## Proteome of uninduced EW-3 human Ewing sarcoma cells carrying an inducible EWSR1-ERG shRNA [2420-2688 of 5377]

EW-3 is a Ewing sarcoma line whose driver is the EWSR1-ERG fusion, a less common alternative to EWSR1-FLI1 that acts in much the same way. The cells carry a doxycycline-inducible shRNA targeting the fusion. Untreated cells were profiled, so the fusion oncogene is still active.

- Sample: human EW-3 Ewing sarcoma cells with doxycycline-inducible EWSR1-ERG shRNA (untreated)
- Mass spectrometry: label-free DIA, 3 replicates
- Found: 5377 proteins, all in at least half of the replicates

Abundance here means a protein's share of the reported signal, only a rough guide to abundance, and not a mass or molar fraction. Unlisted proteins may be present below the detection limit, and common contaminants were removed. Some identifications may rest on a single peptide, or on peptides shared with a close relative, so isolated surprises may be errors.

Rank,Gene name,Protein name,Amount (ppm)
2420,MAPK14,Mitogen-activated protein kinase 14,41
2421,MYO9B,Unconventional myosin-IXb,40
2422,CFL2,Cofilin-2,40
2423,FRG1,Protein FRG1,40
2424,RBM17,Splicing factor 45,40
2425,HPDL,4-hydroxyphenylpyruvate dioxygenase-like protein,40
2426,NOP14,Nucleolar protein 14,40
2427,PPFIA3,Liprin-alpha-3,40
2428,SRPK1,SRSF protein kinase 1,40
2429,CSTF2,Cleavage stimulation factor subunit 2,40
2430,PPIH,Peptidyl-prolyl cis-trans isomerase H,40
2431,OSBPL9,Oxysterol-binding protein-related protein 9,40
2432,ADISSP,Adipose-secreted signaling protein,40
2433,PUS1,Pseudouridylate synthase 1 homolog,40
2434,POLD3,DNA polymerase delta subunit 3,40
2435,DHPS,Deoxyhypusine synthase,40
2436,WDR26,WD repeat-containing protein 26,40
2437,GBP5,Guanylate-binding protein 5,40
2438,LRRC41,Leucine-rich repeat-containing protein 41,40
2439,DDRGK1,DDRGK domain-containing protein 1,39
2440,MRPL46,Large ribosomal subunit protein mL46,39
2441,TJP2,Tight junction protein 2,39
2442,DNAJA3,"DnaJ homolog subfamily A member 3, mitochondrial",39
2443,MRPS16,Small ribosomal subunit protein bS16m,39
2444,TMEM30A,Cell cycle control protein 50A,39
2445,CENPF,Centromere protein F,39
2446,ARFGAP1,ADP-ribosylation factor GTPase-activating protein 1,39
2447,ZMYM2,Zinc finger MYM-type protein 2,39
2448,KRR1,KRR1 small subunit processome component homolog,39
2449,NUDT2,Bis(5'-nucleosyl)-tetraphosphatase [asymmetrical],39
2450,ARMC6,Armadillo repeat-containing protein 6,39
2451,MRPS26,Small ribosomal subunit protein mS26,39
2452,ARAP1,"Arf-GAP with Rho-GAP domain, ANK repeat and PH domain-containing protein 1",39
2453,VPS28,Vacuolar protein sorting-associated protein 28 homolog,39
2454,GGA2,ADP-ribosylation factor-binding protein GGA2,39
2455,FAM120B,Constitutive coactivator of peroxisome proliferator-activated receptor gamma,39
2456,DHX37,Probable ATP-dependent RNA helicase DHX37,39
2457,NOL6,Nucleolar protein 6,39
2458,AP2S1,AP-2 complex subunit sigma,39
2459,GSPT2,Eukaryotic peptide chain release factor GTP-binding subunit ERF3B,39
2460,MRPS18B,Small ribosomal subunit protein mS40,39
2461,STUB1,E3 ubiquitin-protein ligase CHIP,39
2462,RAPH1,Ras-associated and pleckstrin homology domains-containing protein 1,39
2463,RPS29,Small ribosomal subunit protein uS14,39
2464,ARMC10,Armadillo repeat-containing protein 10,39
2465,MBOAT7,Membrane-bound acylglycerophosphatidylinositol O-acyltransferase MBOAT7,38
2466,ZRANB2,Zinc finger Ran-binding domain-containing protein 2,38
2467,PBDC1,Protein PBDC1,38
2468,MRPL22,Large ribosomal subunit protein uL22m,38
2469,MTR,Methionine synthase,38
2470,RUFY1,RUN and FYVE domain-containing protein 1,38
2471,MRPL15,Large ribosomal subunit protein uL15m,38
2472,QTRT2,Queuine tRNA-ribosyltransferase accessory subunit 2,38
2473,ACAA1,"3-ketoacyl-CoA thiolase, peroxisomal",38
2474,UBE2S,Ubiquitin-conjugating enzyme E2 S,38
2475,MLH1,DNA mismatch repair protein Mlh1,38
2476,JMJD6,Bifunctional arginine demethylase and lysyl-hydroxylase JMJD6,38
2477,GUK1,Guanylate kinase,38
2478,SH3GLB1,Endophilin-B1,38
2479,RAB5B,Ras-related protein Rab-5B,38
2480,ZMYM3,Zinc finger MYM-type protein 3,38
2481,GRPEL1,"GrpE protein homolog 1, mitochondrial",38
2482,NDUFB6,NADH dehydrogenase [ubiquinone] 1 beta subcomplex subunit 6,38
2483,CDC27,Cell division cycle protein 27 homolog,38
2484,PIK3CD,"Phosphatidylinositol 4,5-bisphosphate 3-kinase catalytic subunit delta isoform",38
2485,DERL2,Derlin-2,38
2486,ATP6V1D,V-type proton ATPase subunit D,38
2487,ANKRD11,Ankyrin repeat domain-containing protein 11,38
2488,CDS2,Phosphatidate cytidylyltransferase 2,38
2489,NUP85,Nuclear pore complex protein Nup85,38
2490,AKAP8,A-kinase anchor protein 8,38
2491,TMEM165,Putative divalent cation/proton antiporter TMEM165,38
2492,COPS7B,COP9 signalosome complex subunit 7b,38
2493,PDCL3,Phosducin-like protein 3,37
2494,PPL,Periplakin,37
2495,PKN1,Serine/threonine-protein kinase N1,37
2496,SLFN5,Schlafen family member 5,37
2497,PDE5A,"cGMP-specific 3',5'-cyclic phosphodiesterase",37
2498,HEXIM1,Protein HEXIM1,37
2499,CASK,Peripheral plasma membrane protein CASK,37
2500,CHMP7,Charged multivesicular body protein 7,37
2501,CCDC124,Coiled-coil domain-containing protein 124,37
2502,TRAPPC9,Trafficking protein particle complex subunit 9,37
2503,TFIP11,Tuftelin-interacting protein 11,37
2504,HEATR5B,HEAT repeat-containing protein 5B,37
2505,EXOC2,Exocyst complex component 2,37
2506,THOC5,THO complex subunit 5,37
2507,SMG8,Nonsense-mediated mRNA decay factor SMG8,37
2508,PDLIM7,PDZ and LIM domain protein 7,37
2509,RANBP9,Ran-binding protein 9,37
2510,WDR44,WD repeat-containing protein 44,37
2511,RHOG,Rho-related GTP-binding protein RhoG,37
2512,NAA10,N-alpha-acetyltransferase 10,37
2513,AKAP8L,A-kinase anchor protein 8-like,37
2514,PMM2,Phosphomannomutase 2,37
2515,NUDT1,Oxidized purine nucleoside triphosphate hydrolase,37
2516,ARMT1,Damage-control phosphatase ARMT1,37
2517,LTV1,Protein LTV1 homolog,37
2518,PRXL2A,Peroxiredoxin-like 2A,37
2519,IRF2BP1,Interferon regulatory factor 2-binding protein 1,37
2520,AHCTF1,Protein ELYS,37
2521,ANTXR1,Anthrax toxin receptor 1,37
2522,WDHD1,WD repeat and HMG-box DNA-binding protein 1,37
2523,TGFBR1,TGF-beta receptor type-1,37
2524,FADS1,Acyl-CoA (8-3)-desaturase,37
2525,WDR45,WD repeat domain phosphoinositide-interacting protein 4,37
2526,BLVRA,Biliverdin reductase A,37
2527,DDX3Y,ATP-dependent RNA helicase DDX3Y,37
2528,DIS3L2,DIS3-like exonuclease 2,36
2529,ATG9A,Autophagy-related protein 9A,36
2530,NECAP2,Adaptin ear-binding coat-associated protein 2,36
2531,C11orf98,Uncharacterized protein C11orf98,36
2532,CNOT3,CCR4-NOT transcription complex subunit 3,36
2533,MRPL21,Large ribosomal subunit protein bL21m,36
2534,TM9SF2,Transmembrane 9 superfamily member 2,36
2535,GMDS,"GDP-mannose 4,6 dehydratase",36
2536,LYPLAL1,Lysophospholipase-like protein 1,36
2537,ADAM10,Disintegrin and metalloproteinase domain-containing protein 10,36
2538,PLCB3,"1-phosphatidylinositol 4,5-bisphosphate phosphodiesterase beta-3",36
2539,NT5C2,Cytosolic purine 5'-nucleotidase,36
2540,PLEKHG3,Pleckstrin homology domain-containing family G member 3,36
2541,RBM5,RNA-binding protein 5,36
2542,TBCE,Tubulin-specific chaperone E,36
2543,OXR1,Oxidation resistance protein 1,36
2544,VPS39,Vam6/Vps39-like protein,36
2545,CADM4,Cell adhesion molecule 4,36
2546,GABPA,GA-binding protein alpha chain,36
2547,MIF4GD,MIF4G domain-containing protein,36
2548,FXN,"Frataxin, mitochondrial",36
2549,DDAH1,"N(G),N(G)-dimethylarginine dimethylaminohydrolase 1",36
2550,PSMG2,Proteasome assembly chaperone 2,36
2551,CPT1A,"Carnitine O-palmitoyltransferase 1, liver isoform",36
2552,PUM1,Pumilio homolog 1,36
2553,NQO2,Ribosyldihydronicotinamide dehydrogenase [quinone],36
2554,MAP2K6,Dual specificity mitogen-activated protein kinase kinase 6,36
2555,DERA,Deoxyribose-phosphate aldolase,36
2556,CBR4,3-oxoacyl-[acyl-carrier-protein] reductase,36
2557,ARSB,Arylsulfatase B,36
2558,SLC25A1,"Tricarboxylate transport protein, mitochondrial",36
2559,NUF2,Kinetochore protein Nuf2,36
2560,NAV1,Neuron navigator 1,36
2561,MRPL58,Large ribosomal subunit protein mL62,36
2562,NUP35,Nucleoporin NUP35,35
2563,DCK,Deoxycytidine kinase,35
2564,PDCD5,Programmed cell death protein 5,35
2565,GNAI1,Guanine nucleotide-binding protein G(i) subunit alpha-1,35
2566,TRMT6,tRNA (adenine(58)-N(1))-methyltransferase non-catalytic subunit TRM6,35
2567,PEG10,Retrotransposon-derived protein PEG10,35
2568,TXNL4A,Thioredoxin-like protein 4A,35
2569,IAH1,Isoamyl acetate-hydrolyzing esterase 1 homolog,35
2570,PYGM,"Glycogen phosphorylase, muscle form",35
2571,BCAS2,Pre-mRNA-splicing factor SPF27,35
2572,GRB2,Growth factor receptor-bound protein 2,35
2573,DHX38,Pre-mRNA-splicing factor ATP-dependent RNA helicase PRP16,35
2574,COG7,Conserved oligomeric Golgi complex subunit 7,35
2575,RAB43,Ras-related protein Rab-43,35
2576,ARL8B,ADP-ribosylation factor-like protein 8B,35
2577,HGH1,Protein HGH1 homolog,35
2578,LSM12,Protein LSM12,35
2579,DCAKD,Dephospho-CoA kinase domain-containing protein,35
2580,ALDH4A1,"Delta-1-pyrroline-5-carboxylate dehydrogenase, mitochondrial",35
2581,NDUFA7,NADH dehydrogenase [ubiquinone] 1 alpha subcomplex subunit 7,35
2582,PRAF2,PRA1 family protein 2,35
2583,KIFBP,KIF-binding protein,35
2584,CDC37L1,Hsp90 co-chaperone Cdc37-like 1,35
2585,ATAD1,Outer mitochondrial transmembrane helix translocase,35
2586,AS3MT,Arsenite methyltransferase,35
2587,EXOSC7,Exosome complex component RRP42,35
2588,PAK1,Serine/threonine-protein kinase PAK 1,35
2589,IPO13,Importin-13,35
2590,SGPL1,Sphingosine-1-phosphate lyase 1,35
2591,DOCK7,Dedicator of cytokinesis protein 7,34
2592,MYL1,"Myosin light chain 1/3, skeletal muscle isoform",34
2593,CWC25,Pre-mRNA-splicing factor CWC25 homolog,34
2594,MRPS23,Small ribosomal subunit protein mS23,34
2595,PNO1,RNA-binding protein PNO1,34
2596,GRIPAP1,GRIP1-associated protein 1,34
2597,SEC24A,Protein transport protein Sec24A,34
2598,CEP250,Centrosome-associated protein CEP250,34
2599,RBM22,Pre-mRNA-splicing factor RBM22,34
2600,PHC2,Polyhomeotic-like protein 2,34
2601,TMED9,Transmembrane emp24 domain-containing protein 9,34
2602,CCNY,Cyclin-Y,34
2603,CDK9,Cyclin-dependent kinase 9,34
2604,PRCP,Lysosomal Pro-X carboxypeptidase,34
2605,CASP3,Caspase-3,34
2606,ITPR2,"Inositol 1,4,5-trisphosphate-gated calcium channel ITPR2",34
2607,PNPO,Pyridoxine-5'-phosphate oxidase,34
2608,NOC4L,Nucleolar complex protein 4 homolog,34
2609,SPTLC1,Serine palmitoyltransferase 1,34
2610,VPS16,Vacuolar protein sorting-associated protein 16 homolog,34
2611,MRPS14,Small ribosomal subunit protein uS14m,34
2612,STRN4,Striatin-4,34
2613,HARS2,"Histidine--tRNA ligase, mitochondrial",34
2614,IRF2BP2,Interferon regulatory factor 2-binding protein 2,34
2615,UFSP2,Ufm1-specific protease 2,34
2616,GAK,Cyclin-G-associated kinase,34
2617,TACSTD2,Tumor-associated calcium signal transducer 2,34
2618,ATP5ME,"ATP synthase F(0) complex subunit e, mitochondrial",33
2619,MYOF,Myoferlin,33
2620,SERPINE1,Plasminogen activator inhibitor 1,33
2621,CHPF,Chondroitin sulfate synthase 2,33
2622,RTCA,RNA 3'-terminal phosphate cyclase,33
2623,MRPL12,Large ribosomal subunit protein bL12m,33
2624,INF2,Inverted formin-2,33
2625,PRIM1,DNA primase small subunit,33
2626,AGA,N(4)-(beta-N-acetylglucosaminyl)-L-asparaginase,33
2627,MRPL41,Large ribosomal subunit protein mL41,33
2628,RHOT1,Mitochondrial Rho GTPase 1,33
2629,GMFB,Glia maturation factor beta,33
2630,UBE2C,Ubiquitin-conjugating enzyme E2 C,33
2631,MMAB,Corrinoid adenosyltransferase MMAB,33
2632,TAF1,Transcription initiation factor TFIID subunit 1,33
2633,RIC1,Guanine nucleotide exchange factor subunit RIC1,33
2634,TSC2,Tuberin,33
2635,CNOT9,CCR4-NOT transcription complex subunit 9,33
2636,ATP2C1,Calcium-transporting ATPase type 2C member 1,33
2637,TOMM5,Mitochondrial import receptor subunit TOM5 homolog,33
2638,FARP2,"FERM, ARHGEF and pleckstrin domain-containing protein 2",33
2639,OSBPL8,Oxysterol-binding protein-related protein 8,33
2640,HIP1,Huntingtin-interacting protein 1,33
2641,RAP1GAP,Rap1 GTPase-activating protein 1,33
2642,FHL2,Four and a half LIM domains protein 2,33
2643,LARS2,"Leucine--tRNA ligase, mitochondrial",33
2644,SOD1,Superoxide dismutase [Cu-Zn],33
2645,SVIL,Supervillin,32
2646,LLGL1,Lethal(2) giant larvae protein homolog 1,32
2647,LIG3,DNA ligase 3,32
2648,CEP152,Centrosomal protein of 152 kDa,32
2649,UQCRQ,Cytochrome b-c1 complex subunit 8,32
2650,PNKP,Bifunctional polynucleotide phosphatase/kinase,32
2651,RBM27,RNA-binding protein 27,32
2652,GGCT,Gamma-glutamylcyclotransferase,32
2653,NCAPG2,Condensin-2 complex subunit G2,32
2654,HIBADH,"3-hydroxyisobutyrate dehydrogenase, mitochondrial",32
2655,MARCHF5,E3 ubiquitin-protein ligase MARCHF5,32
2656,RING1,E3 ubiquitin-protein ligase RING1,32
2657,PDPR,"Pyruvate dehydrogenase phosphatase regulatory subunit, mitochondrial",32
2658,PDXK,Pyridoxal kinase,32
2659,TMEM63A,Mechanosensitive cation channel TMEM63A,32
2660,LACTB2,Endoribonuclease LACTB2,32
2661,UBXN6,UBX domain-containing protein 6,32
2662,YTHDC1,YTH domain-containing protein 1,32
2663,UBE2R2,Ubiquitin-conjugating enzyme E2 R2,32
2664,JCAD,Junctional cadherin 5-associated protein,32
2665,SNRPC,U1 small nuclear ribonucleoprotein C,32
2666,CERS2,Ceramide synthase 2,32
2667,NT5DC2,5'-nucleotidase domain-containing protein 2,32
2668,CSTF2T,Cleavage stimulation factor subunit 2 tau variant,32
2669,HSDL1,Inactive hydroxysteroid dehydrogenase-like protein 1,32
2670,RIOK2,Serine/threonine-protein kinase RIO2,32
2671,RNASEH2B,Ribonuclease H2 subunit B,32
2672,TARS2,"Threonine--tRNA ligase, mitochondrial",32
2673,SIGMAR1,Sigma non-opioid intracellular receptor 1,32
2674,ATG4B,Cysteine protease ATG4B,32
2675,ARPC1B,Actin-related protein 2/3 complex subunit 1B,32
2676,CENPV,Centromere protein V,32
2677,SLC2A1,"Solute carrier family 2, facilitated glucose transporter member 1",32
2678,SEC14L1,SEC14-like protein 1,32
2679,LAMTOR1,Ragulator complex protein LAMTOR1,32
2680,NCDN,Neurochondrin,32
2681,GNB4,Guanine nucleotide-binding protein subunit beta-4,31
2682,PPM1A,Protein phosphatase 1A,31
2683,TMX2,Thioredoxin-related transmembrane protein 2,31
2684,MRRF,"Ribosome-recycling factor, mitochondrial",31
2685,RMDN3,Regulator of microtubule dynamics protein 3,31
2686,MRPL14,Large ribosomal subunit protein uL14m,31
2687,VIL1,Villin-1,31
2688,NUP188,Nucleoporin NUP188,31